## At4g33110, S-adenosyl-L-methionine-dependent methyltransferases superfamily protein, Arabidopsis thaliana

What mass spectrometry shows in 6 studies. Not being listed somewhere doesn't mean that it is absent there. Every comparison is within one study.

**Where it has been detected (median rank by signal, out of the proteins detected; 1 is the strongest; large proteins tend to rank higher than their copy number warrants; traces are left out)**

• seed	#4200 of 7800 (1 study)
• whole plant	#4100 of 6300 (3 studies, 3000 to 6100)

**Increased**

• carbon starvation vs control with carbon, in atg5 knockout — Arabidopsis thaliana plants — 3-fold (n=4)
• carbon starvation vs control with carbon, in atg8 nine-gene mutant — Arabidopsis thaliana plants — 2.2-fold (n=4)

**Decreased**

• imbibed (48 h) vs after-ripened seeds, monosomal fraction — seeds of Arabidopsis thaliana accession Cvi-0 — 2.2-fold (n=3)
• nitrogen starvation vs control with nitrogen, in atg5 knockout — Arabidopsis thaliana plants — 4.4-fold (n=4)
• nitrogen starvation vs control with nitrogen, in atg7 knockout — Arabidopsis thaliana plants — 3.1-fold (n=4)

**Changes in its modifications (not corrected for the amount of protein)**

• K163 ubiquitination (K-ε-GG) (AT4G33110): dexamethasone (10 µM, 6 h, VND7 induction) vs mock, in VND7-VP16-GR line — 10-day-old Arabidopsis thaliana seedlings — 2.2-fold higher (n=4)